Bordetella pertussis Tohama I cell proteome at 26 h versus 22 h of batch bioreactor culture

Bordetella pertussis Tohama I, the whooping cough bacterium, was cultured in batch bioreactors in a chemically defined Stainer-Scholte-derived medium that imitates industrial vaccine production conditions. Cells were sampled repeatedly over 26 hours. The study reports proline exhaustion at about 18 h 45 min, after which the cells shift toward other nutrients such as glutamate. This comparison covers the final hours of that culture, 26 h against 22 h.

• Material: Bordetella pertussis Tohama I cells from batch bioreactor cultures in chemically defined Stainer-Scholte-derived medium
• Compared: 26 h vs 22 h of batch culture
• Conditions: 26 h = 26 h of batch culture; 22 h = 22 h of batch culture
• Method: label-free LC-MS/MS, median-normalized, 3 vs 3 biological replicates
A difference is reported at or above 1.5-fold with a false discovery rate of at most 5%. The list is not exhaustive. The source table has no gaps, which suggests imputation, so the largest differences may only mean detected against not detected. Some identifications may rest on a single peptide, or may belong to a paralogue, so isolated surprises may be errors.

Of 1339 proteins tested, 13 were higher and 4 lower in “26 h” than in “22 h”.

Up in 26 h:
{"gene": "BP3157", "name": "Omega-amino acid--pyruvate aminotransferase", "fold change": "7x"}
{"gene": "BP1152", "name": "Exported protein", "fold change": "2.3x"}
{"gene": "BP0964", "name": "3-methylmercaptopropionyl-CoA dehydrogenase", "fold change": "1.8x"}
{"gene": "BP0627", "name": "Probable enoyl-CoA hydratase/isomerase", "fold change": "1.8x"}
{"gene": "pdhA", "name": "Pyruvate dehydrogenase E1 component, alpha subunit", "fold change": "1.8x"}
{"gene": "BP0437", "name": "LysR-family transcriptional regulator", "fold change": "1.7x"}
{"gene": "glnH", "name": "Glutamine-binding periplasmic protein", "fold change": "1.6x"}
{"gene": "BP3440", "name": "Exported protein", "fold change": "1.6x"}
{"gene": "mmsB", "name": "3-hydroxyisobutyrate dehydrogenase", "fold change": "1.6x"}
{"gene": "BP0628", "name": "Pyruvate dehydrogenase E1 beta subunit", "fold change": "1.6x"}
{"gene": "BP2398", "name": "Isoaspartyl peptidase", "fold change": "1.6x"}
{"gene": "BP0121", "name": "Probable extracellular solute-binding protein", "fold change": "1.5x"}
{"gene": "smoM", "name": "Periplasmic solute-binding protein", "fold change": "1.5x"}

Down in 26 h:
{"symbol": "BP3441", "name": "Phasin domain-containing protein", "fold change": "4.1x"}
{"symbol": "BP1005", "name": "DUF3141 domain-containing protein", "fold change": "3x"}
{"symbol": "putA", "name": "Bifunctional protein PutA", "fold change": "1.8x"}
{"symbol": "gcvP", "name": "Glycine dehydrogenase (decarboxylating)", "fold change": "1.6x"}

Few proteins differ between these two late time points. Those that rise include subunits of pyruvate dehydrogenase, enzymes of fatty acid and branched-chain amino acid breakdown, and a glutamine-binding periplasmic protein. PutA and a phasin-domain protein are lower at 26 h.